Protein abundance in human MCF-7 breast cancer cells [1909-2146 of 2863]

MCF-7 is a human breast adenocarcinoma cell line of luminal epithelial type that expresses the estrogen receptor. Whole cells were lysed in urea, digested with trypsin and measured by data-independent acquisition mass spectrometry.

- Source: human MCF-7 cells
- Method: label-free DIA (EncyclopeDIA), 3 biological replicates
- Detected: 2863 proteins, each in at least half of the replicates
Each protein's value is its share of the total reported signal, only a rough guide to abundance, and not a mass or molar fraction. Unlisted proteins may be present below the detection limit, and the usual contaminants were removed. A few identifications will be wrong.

- TEX10 (Testis-expressed protein 10): 31 ppm
- KIF2A (Kinesin-like protein KIF2A): 31 ppm
- NR2F1 (COUP transcription factor 1): 31 ppm
- DDI2 (Protein DDI1 homolog 2): 31 ppm
- CHERP (Calcium homeostasis endoplasmic reticulum protein): 31 ppm
- NUP205 (Nuclear pore complex protein Nup205): 31 ppm
- TIAL1 (Nucleolysin TIAR): 31 ppm
- MRPL53 (Large ribosomal subunit protein mL53): 31 ppm
- NOL6 (Nucleolar protein 6): 31 ppm
- THOP1 (Thimet oligopeptidase): 31 ppm
- ATAD3B (ATPase family AAA domain-containing protein 3B): 31 ppm
- GNG12 (Guanine nucleotide-binding protein G(I)/G(S)/G(O) subunit gamma-12): 31 ppm
- ABCF2 (ATP-binding cassette sub-family F member 2): 31 ppm
- RAB11FIP1 (Rab11 family-interacting protein 1): 31 ppm
- NAPG (Gamma-soluble NSF attachment protein): 31 ppm
- RPA2 (Replication protein A 32 kDa subunit): 31 ppm
- FANCI (Fanconi anemia group I protein): 30 ppm
- SULT1A3 (Sulfotransferase 1A3): 30 ppm
- TRIP13 (Pachytene checkpoint protein 2 homolog): 30 ppm
- EXOSC10 (Exosome complex component 10): 30 ppm
- IPO9 (Importin-9): 30 ppm
- NCAPD2 (Condensin complex subunit 1): 30 ppm
- KPNA1 (Importin subunit alpha-5): 30 ppm
- NDUFB9 (NADH dehydrogenase [ubiquinone] 1 beta subcomplex subunit 9): 30 ppm
- ARMC10 (Armadillo repeat-containing protein 10): 30 ppm
- SOD2 (Superoxide dismutase [Mn], mitochondrial): 30 ppm
- LSM6 (U6 snRNA-associated Sm-like protein LSm6): 30 ppm
- PTPRF (Receptor-type tyrosine-protein phosphatase F): 30 ppm
- SNRPB2 (U2 small nuclear ribonucleoprotein B''): 29 ppm
- MRPL46 (Large ribosomal subunit protein mL46): 29 ppm
- USP11 (Ubiquitin carboxyl-terminal hydrolase 11): 29 ppm
- POLR1G (DNA-directed RNA polymerase I subunit RPA34): 29 ppm
- IMP3 (U3 small nucleolar ribonucleoprotein protein IMP3): 29 ppm
- HDHD3 (Haloacid dehalogenase-like hydrolase domain-containing protein 3): 29 ppm
- EARS2 (Nondiscriminating glutamyl-tRNA synthetase EARS2, mitochondrial): 29 ppm
- NIFK (MKI67 FHA domain-interacting nucleolar phosphoprotein): 29 ppm
- PLS3 (Plastin-3): 29 ppm
- DHTKD1 (2-oxoadipate dehydrogenase complex component E1): 29 ppm
- ITGA2 (Integrin alpha-2): 29 ppm
- MRPS31 (Small ribosomal subunit protein mS31): 29 ppm
- AAGAB (Alpha- and gamma-adaptin-binding protein p34): 29 ppm
- CDC73 (Parafibromin): 29 ppm
- PSMD10 (26S proteasome non-ATPase regulatory subunit 10): 29 ppm
- ITPK1 (Inositol-tetrakisphosphate 1-kinase): 29 ppm
- SLC39A7 (Zinc transporter SLC39A7): 29 ppm
- SUGT1 (Protein SGT1 homolog): 29 ppm
- MAOA (Amine oxidase [flavin-containing] A): 29 ppm
- NPC2 (NPC intracellular cholesterol transporter 2): 29 ppm
- EMC4 (ER membrane protein complex subunit 4): 29 ppm
- SLC27A2 (Long-chain fatty acid transport protein 2): 29 ppm
- CIAPIN1 (Anamorsin): 29 ppm
- COIL (Coilin): 29 ppm
- MTA1 (Metastasis-associated protein MTA1): 29 ppm
- NUP54 (Nucleoporin p54): 29 ppm
- PIR (Pirin): 28 ppm
- MRPL47 (Large ribosomal subunit protein uL29m): 28 ppm
- NCOA5 (Nuclear receptor coactivator 5): 28 ppm
- TES (Testin): 28 ppm
- LMO7 (LIM domain only protein 7): 28 ppm
- CLDN3 (Claudin-3): 28 ppm
- PAK4 (Serine/threonine-protein kinase PAK 4): 28 ppm
- OCIAD1 (OCIA domain-containing protein 1): 28 ppm
- UAP1 (UDP-N-acetylhexosamine pyrophosphorylase): 28 ppm
- FAM3C (Protein FAM3C): 28 ppm
- POFUT1 (GDP-fucose protein O-fucosyltransferase 1): 28 ppm
- PIN4 (Peptidyl-prolyl cis-trans isomerase NIMA-interacting 4): 28 ppm
- QNG1 (Queuosine 5'-phosphate N-glycosylase/hydrolase): 28 ppm
- ADSL (Adenylosuccinate lyase): 28 ppm
- BYSL (Bystin): 28 ppm
- C11orf54 (Ester hydrolase C11orf54): 28 ppm
- SHTN1 (Shootin-1): 28 ppm
- ANP32E (Acidic leucine-rich nuclear phosphoprotein 32 family member E): 28 ppm
- RNF114 (E3 ubiquitin-protein ligase RNF114): 28 ppm
- ILKAP (Integrin-linked kinase-associated serine/threonine phosphatase 2C): 27 ppm
- MRPL13 (Large ribosomal subunit protein uL13m): 27 ppm
- AP3S1 (AP-3 complex subunit sigma-1): 27 ppm
- ATG3 (Ubiquitin-like-conjugating enzyme ATG3): 27 ppm
- CYB5B (Cytochrome b5 type B): 27 ppm
- SUPT6H (Transcription elongation factor SPT6): 27 ppm
- SNX27 (Sorting nexin-27): 27 ppm
- LMAN1 (Protein ERGIC-53): 27 ppm
- BACC1 (BPTF-associated chromatin complex component 1): 27 ppm
- TATDN1 (Deoxyribonuclease TATDN1): 27 ppm
- HCCS (Holocytochrome c-type synthase): 27 ppm
- PGM1 (Phosphoglucomutase-1): 27 ppm
- TRMT1 (tRNA (guanine(26)-N(2))-dimethyltransferase): 27 ppm
- SEC24B (Protein transport protein Sec24B): 27 ppm
- P3H1 (Prolyl 3-hydroxylase 1): 27 ppm
- DDX54 (ATP-dependent RNA helicase DDX54): 27 ppm
- STAG2 (Cohesin subunit SA-2): 27 ppm
- PSMG3 (Proteasome assembly chaperone 3): 27 ppm
- CSTB (Cystatin-B): 27 ppm
- DNAAF5 (Dynein axonemal assembly factor 5): 27 ppm
- TDRKH (Tudor and KH domain-containing protein): 27 ppm
- CRYZ (Quinone oxidoreductase): 27 ppm
- UBE2L5 (Ubiquitin-conjugating enzyme E2 L5): 27 ppm
- RRP9 (U3 small nucleolar RNA-interacting protein 2): 27 ppm
- SLC25A10 (Mitochondrial dicarboxylate carrier): 27 ppm
- EIF2B3 (Translation initiation factor eIF2B subunit gamma): 27 ppm
- CPSF2 (Cleavage and polyadenylation specificity factor subunit 2): 27 ppm
- HDHD5 (Haloacid dehalogenase-like hydrolase domain-containing 5): 27 ppm
- LNPK (Endoplasmic reticulum junction formation protein lunapark): 27 ppm
- PPIF (Peptidyl-prolyl cis-trans isomerase F, mitochondrial): 27 ppm
- SMARCE1 (SWI/SNF-related matrix-associated actin-dependent regulator of chromatin subfamily E member 1): 26 ppm
- DCTN4 (Dynactin subunit 4): 26 ppm
- ATP6V1H (V-type proton ATPase subunit H): 26 ppm
- LANCL1 (Glutathione S-transferase LANCL1): 26 ppm
- PRC1 (Protein regulator of cytokinesis 1): 26 ppm
- UCK2 (Uridine-cytidine kinase 2): 26 ppm
- MCMBP (Mini-chromosome maintenance complex-binding protein): 26 ppm
- CARM1 (Histone-arginine methyltransferase CARM1): 26 ppm
- FAHD1 (Oxaloacetate tautomerase FAHD1, mitochondrial): 26 ppm
- NUP107 (Nuclear pore complex protein Nup107): 26 ppm
- VTA1 (Vacuolar protein sorting-associated protein VTA1 homolog): 26 ppm
- XAB2 (Pre-mRNA-splicing factor SYF1): 26 ppm
- POLR2E (DNA-directed RNA polymerases I, II, and III subunit RPABC1): 26 ppm
- RPP30 (Ribonuclease P protein subunit p30): 26 ppm
- NXF1 (Nuclear RNA export factor 1): 26 ppm
- RAB1C (Putative Ras-related protein Rab-1C): 26 ppm
- EML4 (Echinoderm microtubule-associated protein-like 4): 26 ppm
- FLAD1 (FAD synthase): 26 ppm
- NAGLU (Alpha-N-acetylglucosaminidase): 26 ppm
- MGMT (Methylated-DNA--protein-cysteine methyltransferase): 26 ppm
- DYNC1LI1 (Cytoplasmic dynein 1 light intermediate chain 1): 26 ppm
- NUDT1 (Oxidized purine nucleoside triphosphate hydrolase): 26 ppm
- MECP2 (Methyl-CpG-binding protein 2): 26 ppm
- CDC42BPB (Serine/threonine-protein kinase MRCK beta): 26 ppm
- TARS3 (Threonine--tRNA ligase 2, cytoplasmic): 26 ppm
- GID8 (Glucose-induced degradation protein 8 homolog): 25 ppm
- RABGGTB (Geranylgeranyl transferase type-2 subunit beta): 25 ppm
- STOM (Stomatin): 25 ppm
- HLA-A (HLA class I histocompatibility antigen, A alpha chain): 25 ppm
- IAH1 (Isoamyl acetate-hydrolyzing esterase 1 homolog): 25 ppm
- GOLGA5 (Golgin subfamily A member 5): 25 ppm
- ZFPL1 (Zinc finger protein-like 1): 25 ppm
- DHX38 (Pre-mRNA-splicing factor ATP-dependent RNA helicase PRP16): 25 ppm
- AAMP (Angio-associated migratory cell protein): 25 ppm
- CUL4B (Cullin-4B): 25 ppm
- MDC1 (Mediator of DNA damage checkpoint protein 1): 25 ppm
- CNOT9 (CCR4-NOT transcription complex subunit 9): 25 ppm
- PURA (Transcriptional activator protein Pur-alpha): 25 ppm
- ADPGK (ADP-dependent glucokinase): 25 ppm
- ADNP (Activity-dependent neuroprotector homeobox protein): 25 ppm
- TOMM34 (Mitochondrial import receptor subunit TOM34): 25 ppm
- ERO1B (ERO1-like protein beta): 25 ppm
- RPS6KA3 (Ribosomal protein S6 kinase alpha-3): 25 ppm
- AP3D1 (AP-3 complex subunit delta-1): 25 ppm
- TGOLN2 (Trans-Golgi network integral membrane protein 2): 25 ppm
- NAPRT (Nicotinate phosphoribosyltransferase): 24 ppm
- VPS13C (Intermembrane lipid transfer protein VPS13C): 24 ppm
- ACTR10 (Actin-related protein 10): 24 ppm
- SNX6 (Sorting nexin-6): 24 ppm
- FAR1 (Fatty acyl-CoA reductase 1): 24 ppm
- PRRC2C (Protein PRRC2C): 24 ppm
- SUPT4H1 (Transcription elongation factor SPT4): 24 ppm
- DIS3 (Exosome complex exonuclease RRP44): 24 ppm
- P4HA2 (Prolyl 4-hydroxylase subunit alpha-2): 24 ppm
- SRGAP2 (SLIT-ROBO Rho GTPase-activating protein 2): 24 ppm
- IGFBP2 (Insulin-like growth factor-binding protein 2): 24 ppm
- PON2 (Serum paraoxonase/arylesterase 2): 24 ppm
- FAM91A1 (Protein FAM91A1): 24 ppm
- RELA (Transcription factor p65): 24 ppm
- NOP16 (Nucleolar protein 16): 24 ppm
- CDK9 (Cyclin-dependent kinase 9): 24 ppm
- DRAP1 (Dr1-associated corepressor): 24 ppm
- TMEM263 (Transmembrane protein 263): 23 ppm
- LARP4 (La-related protein 4): 23 ppm
- BCCIP (BRCA2 and CDKN1A-interacting protein): 23 ppm
- DERA (Deoxyribose-phosphate aldolase): 23 ppm
- PXN (Paxillin): 23 ppm
- ARIH1 (E3 ubiquitin-protein ligase ARIH1): 23 ppm
- SUPT5H (Transcription elongation factor SPT5): 23 ppm
- CIAO1 (Probable cytosolic iron-sulfur protein assembly protein CIAO1): 23 ppm
- DHX36 (ATP-dependent DNA/RNA helicase DHX36): 23 ppm
- OTUD6B (Deubiquitinase OTUD6B): 23 ppm
- OXCT1 (Succinyl-CoA:3-ketoacid coenzyme A transferase 1, mitochondrial): 23 ppm
- RFC3 (Replication factor C subunit 3): 23 ppm
- ME2 (NAD-dependent malic enzyme, mitochondrial): 23 ppm
- PLOD2 (Procollagen-lysine,2-oxoglutarate 5-dioxygenase 2): 23 ppm
- S100A14 (Protein S100-A14): 23 ppm
- LRBA (Lipopolysaccharide-responsive and beige-like anchor protein): 23 ppm
- GMDS (GDP-mannose 4,6 dehydratase): 23 ppm
- EIF1 (Eukaryotic translation initiation factor 1): 23 ppm
- FXR2 (RNA-binding protein FXR2): 23 ppm
- GOLPH3L (Golgi phosphoprotein 3-like): 23 ppm
- PARP9 (Protein mono-ADP-ribosyltransferase PARP9): 23 ppm
- DHX29 (ATP-dependent RNA helicase DHX29): 23 ppm
- EDC3 (Enhancer of mRNA-decapping protein 3): 23 ppm
- NOSIP (Nitric oxide synthase-interacting protein): 22 ppm
- ITPR3 (Inositol 1,4,5-trisphosphate-gated calcium channel ITPR3): 22 ppm
- RBPMS (RNA-binding protein with multiple splicing): 22 ppm
- BLMH (Bleomycin hydrolase): 22 ppm
- KPNA3 (Importin subunit alpha-4): 22 ppm
- TSR1 (Pre-rRNA-processing protein TSR1 homolog): 22 ppm
- PML (Protein PML): 22 ppm
- NCAM2 (Neural cell adhesion molecule 2): 22 ppm
- MRPS21 (Small ribosomal subunit protein bS21m): 22 ppm
- HMBS (Porphobilinogen deaminase): 22 ppm
- STRN3 (Striatin-3): 22 ppm
- BRK1 (Protein BRICK1): 22 ppm
- COPS2 (COP9 signalosome complex subunit 2): 22 ppm
- EXOSC1 (Exosome complex component CSL4): 22 ppm
- SLC25A12 (Electrogenic aspartate/glutamate antiporter SLC25A12, mitochondrial): 22 ppm
- ATXN10 (Ataxin-10): 22 ppm
- DUSP3 (Dual specificity protein phosphatase 3): 22 ppm
- TM9SF2 (Transmembrane 9 superfamily member 2): 22 ppm
- PPIL3 (Peptidyl-prolyl cis-trans isomerase-like 3): 22 ppm
- MPP7 (MAGUK p55 subfamily member 7): 22 ppm
- LIG3 (DNA ligase 3): 22 ppm
- PPCS (Phosphopantothenate--cysteine ligase): 22 ppm
- MCTS1 (Malignant T-cell-amplified sequence 1): 22 ppm
- ASF1B (Histone chaperone ASF1B): 22 ppm
- AARS2 (Alanine--tRNA ligase, mitochondrial): 21 ppm
- EIF1B (Eukaryotic translation initiation factor 1b): 21 ppm
- EIF2D (Eukaryotic translation initiation factor 2D): 21 ppm
- NUFIP2 (FMR1-interacting protein NUFIP2): 21 ppm
- EPB41L5 (Band 4.1-like protein 5): 21 ppm
- NELFCD (Negative elongation factor C/D): 21 ppm
- PKIB (cAMP-dependent protein kinase inhibitor beta): 21 ppm
- MPI (Mannose-6-phosphate isomerase): 21 ppm
- MYO5C (Unconventional myosin-Vc): 21 ppm
- USP8 (Ubiquitin carboxyl-terminal hydrolase 8): 21 ppm
- SSU72 (RNA polymerase II subunit A C-terminal domain phosphatase SSU72): 21 ppm
- CNN2 (Calponin-2): 21 ppm
- FAF1 (FAS-associated factor 1): 21 ppm
- RBM22 (Pre-mRNA-splicing factor RBM22): 21 ppm
- CNP (2',3'-cyclic-nucleotide 3'-phosphodiesterase): 21 ppm
- LRWD1 (Leucine-rich repeat and WD repeat-containing protein 1): 21 ppm
- PPIL1 (Peptidyl-prolyl cis-trans isomerase-like 1): 21 ppm
- SYMPK (Symplekin): 21 ppm
- RAB3GAP1 (Rab3 GTPase-activating protein catalytic subunit): 21 ppm
- DRG2 (Developmentally-regulated GTP-binding protein 2): 21 ppm
- PUS1 (Pseudouridylate synthase 1 homolog): 21 ppm
- GYS1 (Glycogen [starch] synthase, muscle): 20 ppm
- USP32 (Ubiquitin carboxyl-terminal hydrolase 32): 20 ppm
- SPATA20 (Spermatogenesis-associated protein 20): 20 ppm
- TM9SF4 (Transmembrane 9 superfamily member 4): 20 ppm
- OGA (Protein O-GlcNAcase): 20 ppm